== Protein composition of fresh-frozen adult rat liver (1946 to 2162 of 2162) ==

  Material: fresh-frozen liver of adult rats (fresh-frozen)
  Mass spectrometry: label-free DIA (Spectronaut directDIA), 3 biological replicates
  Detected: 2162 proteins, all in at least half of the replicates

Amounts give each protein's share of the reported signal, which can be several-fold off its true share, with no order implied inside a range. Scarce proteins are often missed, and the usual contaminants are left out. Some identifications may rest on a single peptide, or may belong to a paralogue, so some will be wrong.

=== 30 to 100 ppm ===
gene name,description
Abcb7,"Iron-sulfur clusters transporter ABCB7, mitochondrial"
Abcc6,ATP-binding cassette sub-family C member 6
Abcf3,ATP-binding cassette sub-family F member 3
Abhd5,1-acylglycerol-3-phosphate O-acyltransferase ABHD5
Acot4,Acyl-CoA thioesterase 4
Adpgk,ADP-dependent glucokinase
Agk,"Acylglycerol kinase, mitochondrial"
Ahcyl1,Adenosylhomocysteinase-like 1
Aip,AH receptor-interacting protein
Arhgdib,Rho GDP dissociation inhibitor beta
Asph,Aspartyl/asparaginyl beta-hydroxylase
Atp1b3,Sodium/potassium-transporting ATPase subunit beta-3
Atp2b1,Calcium-transporting ATPase
Atxn10,Ataxin-10
Atxn2,Ataxin 2
Capg,Macrophage-capping protein
Cdk5rap3,CDK5 regulatory subunit-associated protein 3
Celf1,CUGBP Elav-like family member 1
Ckap4,Cytoskeleton-associated protein 4
Cmc2,COX assembly mitochondrial protein
Coro1a,Coronin-1A
Cpne1,Copine-1
Ctsl,Procathepsin L
Cyp7a1,Cytochrome P450 7A1
Dcps,m7GpppX diphosphatase
Ddx21,Nucleolar RNA helicase 2
Ddx42,ATP-dependent RNA helicase DDX42
Dpt,Dermatopontin
Dync1li1,Cytoplasmic dynein 1 light intermediate chain 1
Dync1li2,Cytoplasmic dynein 1 light intermediate chain 2
Dynlrb1,Dynein light chain roadblock-type 1
Eea1,Early endosome antigen 1
Eif4g3,"Eukaryotic translation initiation factor 4 gamma, 3"
Eloc,Elongin-C
Emd,Emerin
Enoph1,Enolase-phosphatase E1
Esyt1,Extended synaptotagmin-1
Farp1,"FERM, ARHGEF and pleckstrin domain-containing protein 1"
Fkbp5,
Fn3krp,protein-ribulosamine 3-kinase
Fxr1,RNA-binding protein FXR1
G6pc1,
Gar1,H/ACA ribonucleoprotein complex subunit 1
Gla,Alpha-galactosidase
Grsf1,G-rich sequence factor 1
Hdac6,Protein deacetylase HDAC6
Hgs,Hepatocyte growth factor-regulated tyrosine kinase substrate
Hnrnph3,Heterogeneous nuclear ribonucleoprotein H3
Hnrnpul1,Heterogeneous nuclear ribonucleoprotein U-like 1
Igg-2a,Ig gamma-2A chain C region
Ilf2,Interleukin enhancer-binding factor 2
Ipo5,Importin 5
Kctd12,Potassium channel tetramerization domain containing 12
Lratd2,LRAT domain containing 2
Magohb,"Mago homolog B, exon junction complex subunit"
Man2c1,Alpha-mannosidase 2C1
Map2k1,Dual specificity mitogen-activated protein kinase kinase 1
Mapk3,Mitogen-activated protein kinase 3
Marcks,Myristoylated alanine-rich C-kinase substrate
Metap2,Methionine aminopeptidase 2
Mettl26,Methyltransferase-like 26
Mgst3,Microsomal glutathione S-transferase 3
Mmgt1,ER membrane protein complex subunit 5
Mrpl14,Large ribosomal subunit protein uL14m
Mup4l1,Major urinary protein 5
Mylk,"Myosin light chain kinase, smooth muscle"
Myo1b,Unconventional myosin-Ib
Myo1c,Unconventional myosin-Ic
Nae1,NEDD8-activating enzyme E1 regulatory subunit
Nap1l4,Nucleosome assembly protein 1-like 4
Ndufaf4,NADH dehydrogenase [ubiquinone] 1 alpha subcomplex assembly factor 4
Ngly1,Peptide-N(4)-(N-acetyl-beta-glucosaminyl)asparagine amidase
Nop58,Nucleolar protein 58
Nqo2,Ribosyldihydronicotinamide dehydrogenase [quinone]
Nt5c2,Cytosolic purine 5'-nucleotidase
Ntpcr,"Nucleoside-triphosphatase, cancer-related"
Nudcd2,NudC domain-containing protein 2
Palmd,Palmdelphin
Parp1,Poly [ADP-ribose] polymerase 1
Pdk2,"[Pyruvate dehydrogenase (acetyl-transferring)] kinase isozyme 2, mitochondrial"
Pkp2,Plakophilin-2
Pnpt1,polyribonucleotide nucleotidyltransferase
Ppil1,Peptidyl-prolyl cis-trans isomerase
Ppp1r12a,Protein phosphatase 1 regulatory subunit 12A
Ptpn6,Tyrosine-protein phosphatase non-receptor type 6
Pym1,"PYM homolog 1, exon junction complex associated factor"
Rbbp7,Histone-binding protein RBBP7
Rbm8a,RNA-binding protein 8A
Rbmxl1,"RNA binding motif protein, X-linked-like-1"
Rcn1,Reticulocalbin-1
Rnase4,Ribonuclease 4
Rnps1,RNA-binding protein with serine-rich domain 1
Rwdd1,RWD domain-containing protein 1
Scamp1,Secretory carrier-associated membrane protein 1
Sdf4,45 kDa calcium-binding protein
Sf1,Splicing factor 1
Sh3bgrl2,SH3 domain-binding glutamic acid-rich-like protein
Skic3,SKI3 subunit of superkiller complex
Smim26,Small integral membrane protein 26
Smu1,WD40 repeat-containing protein SMU1
Sorbs3,Sorbin and SH3 domain containing 3
Srrm1,Serine and arginine repetitive matrix 1
Swap70,Switching B-cell complex subunit SWAP70
Thrap3,Thyroid hormone receptor-associated protein 3
Tmco1,Calcium load-activated calcium channel
Tmx2,Thioredoxin-related transmembrane protein 2
Tnc,Tenascin
Tnpo1,Transportin-1
Ttc1,Tetratricopeptide repeat protein 1
Uba2,SUMO-activating enzyme subunit 2
Ubap2l,Ubiquitin associated protein 2-like
Ube4a,Ubiquitin conjugation factor E4 A
Uchl5,Ubiquitin carboxyl-terminal hydrolase
Usp15,Ubiquitin carboxyl-terminal hydrolase 15
Usp39,Ubiquitin carboxyl-terminal hydrolase 39
Usp7,Ubiquitin carboxyl-terminal hydrolase 7
Vps13c,Vacuolar protein sorting 13 homolog C

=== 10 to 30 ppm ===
gene,description
Abcg2,Broad substrate specificity ATP-binding cassette transporter ABCG2
Abhd6,Monoacylglycerol lipase ABHD6
Adap2,Arf-GAP with dual PH domain-containing protein 2
Agfg1,Arf-GAP domain and FG repeat-containing protein 1
Ap3m1,AP-3 complex subunit mu-1
Arfgap3,ADP-ribosylation factor GTPase-activating protein 3
Arfgef2,Brefeldin A-inhibited guanine nucleotide-exchange protein 2
Arrb1,Beta-arrestin-1
Atp6v1g2,V-type proton ATPase subunit G
Brk1,Protein BRICK1
Bud31,Protein BUD31 homolog
Cask,Peripheral plasma membrane protein CASK
Cbx3,Chromobox 3
Chd4,Chromodomain helicase DNA binding protein 4
Chtopl1,Chromatin target of PRMT1-like 1
Cirbp,Cold-inducible RNA-binding protein
Clcc1,Chloride channel CLIC-like protein 1
Copz2,Coatomer subunit zeta
Cul1,Cullin 1
Denr,Density-regulated protein
Des,Desmin
Dgat1,O-acyltransferase
Dpp7,Dipeptidyl peptidase 2
Dynll1,"Dynein light chain 1, cytoplasmic"
Ecsit,"Evolutionarily conserved signaling intermediate in Toll pathway, mitochondrial"
Eif2a,Eukaryotic translation initiation factor 2A
Emilin1,Elastin microfibril interfacer 1
Epb41l2,Erythrocyte membrane protein band 4.1-like 2
Exoc4,Exocyst complex component 4
Fam114a1,"Family with sequence similarity 114, member A1"
Fbln5,Fibulin-5
Fcgr2,Low affinity immunoglobulin gamma Fc region receptor II
Fermt3,FERM domain containing kindlin 3
Fscn1,Fascin
Fyco1,FYVE and coiled-coil domain-containing protein 1
Gna13,Guanine nucleotide-binding protein subunit alpha-13
Gnai3,Guanine nucleotide-binding protein G(i) subunit alpha-3
Gng12,Guanine nucleotide-binding protein subunit gamma
Hbs1l,HBS1-like protein
Higd1a,"HIG1 domain family member 1A, mitochondrial"
Kank2,KN motif and ankyrin repeat domain-containing protein 2
Larp4,La ribonucleoprotein 4
Lgalsl,Galectin
Lrba,Lipopolysaccharide-responsive and beige-like anchor protein
Man2b1,Alpha-mannosidase
Mat2b,Methionine adenosyltransferase 2 subunit beta
Mon2,Protein MON2 homolog
Mpi,Mannose-6-phosphate isomerase
Mri1,Methylthioribose-1-phosphate isomerase
Mrps27,Small ribosomal subunit protein mS27
Mta2,"Metastasis associated 1 family, member 2"
Myo6,Unconventional myosin-VI
Nbas,NBAS subunit of NRZ tethering complex
Ndufs6l1,
Niban1,Protein Niban 1
Nudt7,Nudix hydrolase 7
Os9,Endoplasmic reticulum lectin
Osbp,Oxysterol-binding protein
Oxa1l,"OXA1L, mitochondrial inner membrane protein"
Pafah1b3,Platelet-activating factor acetylhydrolase IB subunit alpha1
Pgk2,Phosphoglycerate kinase
Phactr4,Phosphatase and actin regulator 4
Pnn,Pinin
Polr2d,RNA polymerase II subunit D
Ppia,
Ppm1f,Protein phosphatase 1F
Ppox,Amine oxidase
Ppp5c,Serine/threonine-protein phosphatase 5
Prep,Prolyl endopeptidase
Prrc2c,Proline-rich coiled-coil 2C
Ranbp2,E3 SUMO-protein ligase RanBP2
Rhot2,Mitochondrial Rho GTPase 2
Rtca,RNA 3'-terminal phosphate cyclase
Rufy3,RUN and FYVE domain containing 3
Sec16a,Protein transport protein sec16
Sec24a,"SEC24 homolog A, COPII coat complex component"
Sf3b4,Splicing factor 3B subunit 4
Snrpc,U1 small nuclear ribonucleoprotein C
Sntb2,Beta-2-syntrophin
Stat3,Signal transducer and activator of transcription 3
Stat5b,Signal transducer and activator of transcription 5B
Stau1,Double-stranded RNA-binding protein Staufen homolog 1
Stom,Stomatin
Tial1,Tia1 cytotoxic granule-associated RNA binding protein-like 1
Tjp2,Tight junction protein 2
Tsg101,Tumor susceptibility gene 101 protein
Uba6,Ubiquitin-like modifier-activating enzyme 6
Ubr4,E3 ubiquitin-protein ligase UBR4
Ubxn1,UBX domain-containing protein 1
Uqcc1,Ubiquinol-cytochrome c reductase complex assembly factor 1
Xpo7,Exportin 7
Zfr,Zinc finger RNA-binding protein

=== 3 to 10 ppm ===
gene,description
Cyfip1,Cytoplasmic FMR1-interacting protein
Frrs1,Ferric-chelate reductase 1
Fyttd1,UAP56-interacting factor
Gimd1,GTPase IMAP family member GIMD1
Lims2,LIM and senescent cell antigen-like-containing domain protein
Sf3b5,Splicing factor 3B subunit 5
Yipf5,Protein YIPF5

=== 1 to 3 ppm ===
gene,protein name
Taf15,TATA-box binding protein associated factor 15